## Large ribosomal subunit protein uL22m (Mrpl22), Mus musculus

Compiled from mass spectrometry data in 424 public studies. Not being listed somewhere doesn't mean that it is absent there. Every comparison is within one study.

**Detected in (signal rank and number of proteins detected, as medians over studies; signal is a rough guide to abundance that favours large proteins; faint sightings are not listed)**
lung adenocarcinoma cells	rank 850 of 5500 (1 study)
adipose tissue	rank 1100 of 6500 (1 study)
hepatoma cells	rank 1300 of 8600 (1 study)
left ventricle	rank 1200 of 4800 (5 studies, 880 to 1500)
γδT17 cells	rank 1300 of 6100 (1 study)
right ventricle	rank 1200 of 4900 (3 studies, 1000 to 1400)
hematopoietic progenitor cells	rank 1400 of 6600 (1 study)
intestinal epithelial cells	rank 1500 of 7300 (1 study)
cultured hippocampal neurons	rank 1200 of 4400 (1 study)
intestinal organoids	rank 1300 of 5300 (2 studies, 1100 to 1500)
cardiomyocytes	rank 1400 of 5800 (2 studies, 1200 to 1600)
subcutaneous adipose tissue	rank 1800 of 8700 (1 study)
C2C12 myotubes	rank 1400 of 5300 (2 studies, 780 to 2100)
small intestine	rank 1500 of 6000 (2 studies, 1400 to 1600)
bone marrow inflammatory monocytes	rank 1600 of 6700 (1 study)
heart left ventricle	rank 1400 of 4600 (4 studies, 760 to 2000)
brown adipose tissue	rank 1400 of 4500 (10 studies, middle half 1200 to 1500)
pluripotent stem cells	rank 1800 of 7000 (1 study)
right atrium	rank 1600 of 5500 (2 studies, 1100 to 2000)
J774A.1 cells	rank 1600 of 5900 (1 study)
left atrium	rank 1600 of 5300 (2 studies, 1200 to 1900)
MEF cells	rank 1500 of 5100 (1 study)
intestinal crypts	rank 1400 of 4100 (1 study)
large intestine	rank 1900 of 7300 (1 study)
diaphragm	rank 1800 of 6100 (1 study)
visceral adipose tissue	rank 2100 of 8700 (1 study)
skeletal muscle fibers	rank 990 of 1800 (1 study)
B16-F10 cells	rank 2000 of 7400 (1 study)
primary neurons	rank 2300 of 9200 (1 study)
Neuro-2a cells	rank 1700 of 5200 (4 studies, 970 to 2000)
small intestine epithelium	rank 1600 of 4200 (2 studies, 1300 to 1900)
small cell lung cancer cells	rank 1900 of 5700 (1 study)
primary myoblasts	rank 1800 of 5000 (2 studies, 1400 to 2100)
heart	rank 1700 of 4300 (24 studies, middle half 1400 to 2100)
neuroblastoma tumor	rank 2300 of 8200 (2 studies, 2100 to 2500)
AML12 cells	rank 2000 of 5800 (2 studies, 1800 to 2100)
kidney tubules	rank 2000 of 6100 (2 studies, 2000 to 2100)
IMG microglial cells	rank 2300 of 7700 (2 studies, 2000 to 2700)
colon	rank 2400 of 8200 (4 studies, 2400 to 3900)
BV-2 cells	rank 2100 of 6200 (3 studies, 1700 to 3300)
colon epithelial cells	rank 2100 of 5800 (4 studies, 1800 to 3200)
kidney	rank 2100 of 5700 (21 studies, middle half 1700 to 2600)
LM3 cells	rank 2100 of 5800 (1 study)
CD8+ T cells	rank 2300 of 6700 (11 studies, middle half 2100 to 2700)
C2C12 cells	rank 2200 of 6100 (2 studies, 2100 to 2300)
kidney medullary cells	rank 1800 of 4200 (1 study)
distal colon	rank 2200 of 6000 (1 study)
N9 microglia	rank 2300 of 6300 (1 study)
immortalized bone marrow-derived macrophages	rank 2000 of 4800 (4 studies, 1500 to 2900)
proximal colon	rank 2200 of 5900 (1 study)
RAW264.7 cells	rank 2100 of 5300 (3 studies, 1300 to 2900)
NSC-34 cells	rank 2300 of 6300 (1 study)
hepatocytes	rank 2100 of 4900 (4 studies, 850 to 2100)
soleus muscle	rank 2100 of 4900 (4 studies, 1800 to 3100)
neural stem cells	rank 1900 of 4000 (3 studies, 1800 to 3400)
ileum	rank 2300 of 6100 (1 study)
heart infarct border zone	rank 1600 of 2900 (1 study)
paw skin	rank 2500 of 6900 (2 studies, 1700 to 3300)
spinal cord stem cell cultures	rank 2100 of 4900 (1 study)
KP-1 cells	rank 1800 of 3600 (1 study)
Y1 cells	rank 1800 of 3400 (1 study)
full-grown oocytes	rank 1800 of 3400 (1 study)
cortical neurons	rank 2400 of 6000 (5 studies, 1700 to 3900)
cardiac outflow tract	rank 2500 of 6200 (1 study)
morula	rank 2000 of 4300 (2 studies, 1700 to 2400)
mIMCD-3 cells	rank 2200 of 5100 (2 studies, 2100 to 2400)
BMA3.1A7 cells	rank 2400 of 5500 (1 study)
head	rank 2400 of 5800 (1 study)
activated splenocytes	rank 2300 of 5000 (1 study)
liver	rank 2400 of 5300 (60 studies, middle half 2100 to 2800)
gastruloids	rank 2300 of 5000 (1 study)
colon epithelium (Mus musculus with Citrobacter rodentium)	rank 2600 of 6300 (1 study)
forebrain excitatory neurons	rank 2200 of 4700 (1 study)
muscle stem cells	rank 2500 of 5900 (2 studies, 1800 to 3200)
CGR8 cells	rank 2600 of 6000 (1 study)
cancer-associated fibroblasts	rank 2500 of 5500 (1 study)
blood progenitor cells	rank 3000 of 8300 (1 study)
NIH-3T3 cells	rank 2600 of 5800 (4 studies, 2200 to 2800)
blastocyst	rank 2200 of 4400 (3 studies, 1800 to 2300)
Hepa 1-6 cells	rank 2600 of 6100 (2 studies, 2300 to 2900)
gastric epithelial cells	rank 2200 of 4400 (1 study)
splenic red pulp macrophages	rank 2700 of 6400 (1 study)
embryonic fibroblasts	rank 2700 of 6400 (17 studies, middle half 2200 to 2800)
CD4+ T cells	rank 2900 of 7100 (6 studies, 2300 to 4000)
Hoxb8-FL cells	rank 1800 of 2600 (1 study)
Hoxb8-derived macrophages	rank 2500 of 5100 (2 studies, 2400 to 2500)
glomerulus	rank 2700 of 6100 (3 studies, 2300 to 3700)
Th2 cells	rank 3000 of 7200 (2 studies, 2200 to 3700)
pancreatic cancer organoids	rank 2500 of 5100 (1 study)
macrophages	rank 2600 of 5500 (2 studies, 2500 to 2800)
tibialis anterior muscle	rank 1900 of 3000 (1 study)
KPK cells	rank 2200 of 3700 (1 study)
spermatogonia	rank 2800 of 5900 (2 studies, 2500 to 3000)
cortical cultures	rank 2400 of 4200 (1 study)
T cells	rank 3000 of 6800 (2 studies, 2900 to 3100)
skeletal muscle	rank 2400 of 4200 (6 studies, 2100 to 3200)
sciatic nerve	rank 3000 of 7000 (3 studies, 2800 to 4100)
brain endothelial cells	rank 3100 of 7200 (1 study)
fetal liver HSPCs	rank 2200 of 3800 (1 study)
LLC cells	rank 2700 of 5500 (1 study)
cecum	rank 2400 of 4200 (1 study)
frontal cortex	rank 2300 of 4000 (2 studies, 950 to 3700)
thymus	rank 3300 of 7800 (3 studies, 1800 to 4000)
embryo	rank 2700 of 5400 (2 studies, 2600 to 2900)
round spermatids	rank 2900 of 6100 (2 studies, 1900 to 4000)
dorsal root ganglion	rank 3300 of 7900 (3 studies, 2600 to 4000)
hippocampal neurons	rank 3200 of 7300 (2 studies, 2800 to 3700)
embryonic stem cells	rank 2700 of 5000 (24 studies, middle half 1900 to 2900)
Pfa1 cells	rank 2400 of 4100 (1 study)
quadriceps muscle	rank 2600 of 4700 (2 studies, 1900 to 3300)
pancreas	rank 3300 of 7400 (2 studies, 2800 to 3800)
pancreatic islets	rank 3500 of 8500 (2 studies, 2900 to 4200)
activated CD4+ T cells	rank 2600 of 4600 (2 studies, 2200 to 3000)
tenocytes	rank 3100 of 6200 (1 study)
gonadal adipose tissue	rank 3100 of 6400 (1 study)
MIN6 cells	rank 3600 of 8300 (1 study)
ML-1 cells	rank 3300 of 7000 (1 study)
bone marrow	rank 3400 of 7600 (2 studies, 2400 to 4400)
ovary	rank 3300 of 6900 (2 studies, 2400 to 4100)
cytotoxic T cells	rank 3200 of 6600 (5 studies, 2800 to 3400)
osteoclasts	rank 2300 of 3400 (1 study)
GT1-7 cells	rank 2400 of 3700 (1 study)
reprogrammed hepatocytes	rank 2500 of 3800 (1 study)
peritoneal macrophages	rank 3300 of 6800 (1 study)
E0771 cells	rank 3100 of 6000 (1 study)
jejunum	rank 3000 of 5400 (3 studies, 2400 to 3600)
stomach	rank 3500 of 7700 (3 studies, 2500 to 3800)
primary hepatocytes	rank 2800 of 4900 (2 studies, 2500 to 3200)
astrocytes	rank 3300 of 6800 (2 studies, 3000 to 3700)
mini-oocytes	rank 3200 of 6000 (1 study)
B cells	rank 3300 of 6800 (2 studies, 3300 to 3400)
posterior presomitic mesoderm	rank 3500 of 7400 (1 study)
brain	rank 3300 of 6700 (17 studies, middle half 2600 to 3700)
anterior presomitic mesoderm	rank 3500 of 7500 (1 study)
induced regulatory T cells	rank 2500 of 3800 (1 study)
somites	rank 3500 of 7500 (1 study)
activated B cells	rank 3600 of 7800 (2 studies, 3000 to 4300)
testis	rank 3800 of 8400 (3 studies, 3200 to 4500)
MutuDC cells	rank 3400 of 6400 (1 study)
Hoxb8 progenitor cells	rank 2900 of 4800 (1 study)
bone marrow-derived macrophages	rank 3400 of 6200 (7 studies, 2300 to 4200)
alveolar macrophages	rank 2700 of 4000 (1 study)
B16 cells	rank 3200 of 5600 (1 study)
thoracic aorta	rank 3800 of 7900 (1 study)
embryo head	rank 3700 of 7400 (1 study)
spinal cord macrophages	rank 3900 of 8400 (1 study)
preosteoclasts	rank 3200 of 5600 (1 study)
pancreatic cancer cells	rank 3600 of 7100 (1 study)
immortalized macrophages	rank 3000 of 4900 (1 study)
preCFU-E bone marrow progenitors	rank 2900 of 4400 (1 study)
spleen	rank 3800 of 7500 (9 studies, middle half 2700 to 4000)
cortical astrocytes	rank 3600 of 6500 (1 study)
bone marrow monocytes	rank 2800 of 4100 (1 study)
hypothalamus	rank 3700 of 7100 (3 studies, 3500 to 4100)
MH22a cells	rank 3500 of 6300 (1 study)
cerebellum	rank 3700 of 6700 (4 studies, 3300 to 4400)
bEnd.3 cells	rank 3300 of 5300 (2 studies)
midbrain	rank 3200 of 5100 (1 study)
spermatocytes	rank 3800 of 7000 (1 study)
lymph node T cells	rank 3800 of 7000 (1 study)
calvarial osteoblasts	rank 3200 of 4800 (1 study)
cultured microglia	rank 3900 of 7000 (1 study)
hippocampus	rank 3600 of 5900 (16 studies, middle half 2900 to 3800)
naive CD4+ T cells	rank 3100 of 4500 (1 study)
striatum	rank 3500 of 5800 (4 studies, 2800 to 4700)
lung	rank 4300 of 8400 (5 studies, 1600 to 4800)
subcutaneous white adipose tissue	rank 3900 of 7100 (2 studies, 3400 to 4400)
spleen B cells	rank 3600 of 5900 (2 studies, 3400 to 3800)
spinal cord neural stem cells	rank 3400 of 5400 (1 study)
fibroblasts	rank 3800 of 6400 (2 studies, 2800 to 4700)
microglia	rank 3900 of 6800 (4 studies, 1500 to 4200)
pancreatic epithelial cells	rank 3500 of 5400 (1 study)
Ba/F3 cells	rank 3500 of 5300 (2 studies, 3100 to 3800)
cerebral cortex	rank 4000 of 7000 (5 studies, 2900 to 4700)
intestine	rank 4300 of 7800 (2 studies, 3400 to 5300)
podocytes	rank 4300 of 7400 (1 study)
epididymal white adipose tissue	rank 4100 of 6700 (2 studies, 3800 to 4500)
lung fibroblasts	rank 4300 of 7100 (1 study)
retina	rank 4000 of 5900 (2 studies, 3700 to 4300)
kidney glomerulus	rank 4900 of 8800 (1 study)
thalamus	rank 5000 of 8800 (1 study)
forebrain	rank 4800 of 7600 (1 study)
glomeruli	rank 5700 of 9700 (1 study)
gonadal white adipocytes	rank 5000 of 7600 (1 study)

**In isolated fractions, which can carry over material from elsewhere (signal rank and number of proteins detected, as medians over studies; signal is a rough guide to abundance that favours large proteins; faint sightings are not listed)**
heart, mitochondria	rank 330 of 2100 (2 studies, 280 to 370)
macrophages, ribosomes	rank 300 of 1400 (1 study)
brown adipocytes, mitochondria	rank 720 of 3200 (1 study)
GT1-7 cells, light organelle pellet	rank 780 of 3500 (1 study)
neocortex, 80S ribosomes	rank 650 of 2200 (1 study)
stem cells, chromatin	rank 910 of 4300 (1 study)
kidney, nuclear extract	rank 1200 of 7200 (1 study)
mesothelial cells, membranes	rank 1100 of 6000 (1 study)
small intestinal epithelial cells, membranes	rank 1200 of 6400 (1 study)
heart, membranes	rank 1100 of 4900 (1 study)
heart left ventricle, soluble fraction	rank 1100 of 3800 (1 study)
brown adipose tissue, mitochondria	rank 1100 of 4300 (1 study)
liver, nuclear extract	rank 1500 of 6500 (1 study)
bone marrow, membranes	rank 2000 of 8500 (1 study)

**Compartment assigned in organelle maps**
mitochondrion	cortical neurons, primary neurons, liver, E14TG2a cells, RAW264.7 cells

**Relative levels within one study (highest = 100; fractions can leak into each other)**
right ventricle 100, left ventricle 98, left atrium 38, right atrium 35
kidney 100, lung 54, thymus 40, spleen 24
blastocyst 100, 8-cell embryo 64, morula 63, late 2-cell embryo 34, down to MII oocytes 22
BV-2 cells 100, cultured microglia 21, microglia 11
heart 100, small intestine 55, large intestine 54, kidney 48, down to lung 12
paw skin 100, dorsal root ganglion 60, sciatic nerve 51, dorsal spinal cord 50
fractions of 4T1 cells: motile vesicles 100, blebbisomes 62, 2800 g pellet 22, large extracellular vesicles 4, down to small extracellular vesicles 1

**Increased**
mouse oocytes and preimplantation embryos | 8-cell embryo vs 4-cell embryo | 2.8× (n=3)
primary B cells from mouse lymph nodes | activated vs naive | 2× (n=3)
CD19+ B cells sorted from lymph nodes of adult C57BL/6 mice | LPS and IL-4 (24 h) vs naive | 1.7× (n=3)
B cells purified from lymph nodes of adult C57BL/6 mice | anti-CD40 + IL-4 (40 h) vs naive | 2× (n=3)
B cells purified from lymph nodes of adult C57BL/6 mice | anti-IgM (40 h) vs naive | 1.8× (n=3)
B cells purified from lymph nodes of adult C57BL/6 mice | anti-IgM + anti-CD40 (40 h) vs naive | 2× (n=3)
B cells purified from lymph nodes of adult C57BL/6 mice | anti-IgM + anti-CD40 + IL-4 (40 h) vs naive | 2× (n=3)
B cells purified from lymph nodes of adult C57BL/6 mice | anti-IgM + IL-4 (40 h) vs naive | 2.1× (n=3)
primary CD4+ T cells from mice transduced with an empty vector | CD3/CD28 activation for 48 h vs non-stimulated, empty vector | 1.6× (n=4)
CD8 T cells from spleen of mice | Ant2 knockout vs wild type | quantified only in Ant2 knockout (n=5)
CD8+ T cells from wild-type mice | CD3/CD28 stimulation for 48 h vs not stimulated, Foxk1 knockout | 2.4× (n=4)
mouse embryonic fibroblasts and early iPSC colonies during reprogramming with Yamanaka factors | CYLD-deficient vs wild-type, day 3 of reprogramming | 1.8× (n=3)
mouse embryonic fibroblasts and early iPSC colonies during reprogramming with Yamanaka factors | CYLD-deficient vs wild-type, day 4 of reprogramming | 1.6× (n=3)
immortalized mouse embryonic fibroblasts | Lonp1 siRNA knockdown (48 h) vs non-targeting siRNA | 4.6× (n=3)
immortalized mouse embryonic fibroblasts | Clpp knockout plus Lonp1 knockdown vs control | 5.3× (n=3)
immortalized mouse embryonic fibroblasts | Lonp1 siRNA knockdown vs non-targeting siRNA, both in Clpp knockout cells | 3.3× (n=3)
gastrocnemius muscle of adult male mice | COX10 knockout vs wild type | 5× (n=3)
Percoll-purified mitochondria from hearts of mice | Lrpprc knockout vs control | 2.7× (n=3)
kidney of C57BL/6J mice | 4 weeks vs 1 week of age | 1.5× (n=10)
liver of mice | liver-specific Lonp1 knockout vs wild type | 3.8× (n=3)
oocyte-like cells (mini-oocytes) induced in culture from mouse embryonic stem cells vs fully grown oocytes collected from ovaries of mice | 4F mini-oocytes (day 21) vs in vivo fully grown oocytes | 1.5× (n=3)
oocyte-like cells (mini-oocytes) induced in culture from mouse embryonic stem cells vs fully grown oocytes collected from ovaries of mice | 8F mini-oocytes (day 21) vs in vivo fully grown oocytes | 2.1× (n=3)
subcutaneous white adipose tissue of male C57BL/6J mice | cold (5 °C) vs thermoneutral (30 °C), 3 weeks | 3× (n=5)

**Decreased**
crude mitochondrial fraction from brown adipose tissue of adult mice | cold (6 °C) for 7 days vs thermoneutrality (30 °C) | quantified only in thermoneutral (n=3)
C2C12 mouse myotubes | sorafenib vs DMSO | 1.6× (n=3)
in vitro activated cytotoxic T lymphocytes from mouse, maintained in IL-2 | Usp30 knockout vs wild type, IL-2 maintained | 8.5× (n=4)
in vitro activated cytotoxic T lymphocytes from mouse, maintained in IL-2 | Usp30 knockout vs wild type, both restimulated with anti-CD3 for 4.5 h | 6.6× (n=4)
in vitro activated cytotoxic T lymphocytes from mouse, maintained in IL-2 | Usp30 knockout vs wild type, both restimulated with anti-CD3 for 4.5 h plus cycloheximide | 12× (n=4)
in vitro activated cytotoxic T lymphocytes from mouse, maintained in IL-2 | cycloheximide vs none, during 4.5 h anti-CD3 restimulation, Usp30 knockout | 2.2× (n=4)
mouse embryonic fibroblasts | 1.5 mM IMT (48 h) vs untreated control | 6.6× (n=4)
ultrapure mitochondria isolated from hearts of 17-week-old mice | Ssbp1 knockout vs control | 1.5× (n=5)
heart tissue of mice | heterozygous Chchd10 mutant knock-in vs wild type | 1.4× (n=4)
Percoll-purified mitochondria from hearts of mice | Polrmt knockout vs control | 8.4× (n=9)
Percoll-purified mitochondria from hearts of mice | Tfam knockout vs control | 5.6× (n=2)
Percoll-purified mitochondria from hearts of mice | Twnk knockout vs control | 2.9× (n=3)
kidney of adult mice | unilateral ureteral obstruction vs sham operation | 3× (n=5)
kidney of adult male C57Bl6 mice | 30% caloric restriction vs ad libitum feeding, both with vehicle | 1.8× (n=5)
liver tissue of adult male C57BL/6N mice on a chow diet | IMT vs vehicle, both on a chow diet | 3× (n=3)
liver tissue of adult male C57BL/6N mice on a high-fat diet | IMT vs vehicle, both on a high-fat diet | 5× (n=3)
ultrapure mitochondria isolated from liver of adult male C57BL/6N mice on a chow diet | IMT vs vehicle, both on a chow diet | 5.3× (n=3)
ultrapure mitochondria isolated from liver of adult male C57BL/6N mice on a high-fat diet | IMT vs vehicle, both on a high-fat diet | 4.9× (n=3)
cytoplasmic fraction of livers from 3-month-old C57BL/6 mice | hepatocyte-specific Atg7 knockout vs control | 1.6×
mouse macrophages in culture | Neisseria OMVs (50 µg/mL, 24 h) vs PBS | 1.7× (n=3)
cultured primary mouse mast cells | IgE and IL-4 vs untreated | 1.5× (n=4)
right ventricle of mice | Pkp2 conditional knockout vs control | 1.5× (n=5)
skeletal muscle of C57BL/6N mice | CAG-TFAM overexpression vs control | 3.5× (n=4)

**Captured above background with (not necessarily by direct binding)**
RNA-bound peptides from brain cells of 12-week-old wild-type and R6/2 Huntington's disease model mice | UV cross-linked vs non-cross-linked, wild type | 19× (n=5)
RNA-bound peptides from brain cells of 12-week-old wild-type and R6/2 Huntington's disease model mice | UV cross-linked vs non-cross-linked, R6/2 model | 17× (n=5)
streptavidin pull-downs of TurboID-biotinylated proteins from mouse N2a neuroblastoma cells stably expressing TurboID, labelled with 50 µM biotin for 30 min | BIN1 isoform 1-TurboID vs cytosolic TurboID proximity labeling | 2.1× (n=3)

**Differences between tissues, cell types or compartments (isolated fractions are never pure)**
extracellular vesicles from mouse 4T1 breast cancer cells | MoVes vs small EVs | 190× higher (n=3)
extracellular vesicles from mouse 4T1 breast cancer cells | MoVes vs large EVs | 21× higher (n=3)
Mus musculus | kidney vs brain | 1.6× higher (n=2)
heart tissue of mice | left atrium vs left ventricle | 2.5× lower (n=3)
Mus musculus | liver vs brain | 1.5× higher (n=2)
Mus musculus | lung vs kidney | 2.1× lower (n=3)
Mus musculus nuclear extract | lung vs liver, ZT7 | 2.5× lower (n=3)
Mus musculus nuclear extract | lung vs liver, ZT10 | 5.6× lower (n=3)
heart tissue of mice | right atrium vs right ventricle | 2.8× lower (n=3)
Mus musculus | epithelial cell-enriched fraction vs whole jejunum tissue | 1.6× higher (n=9)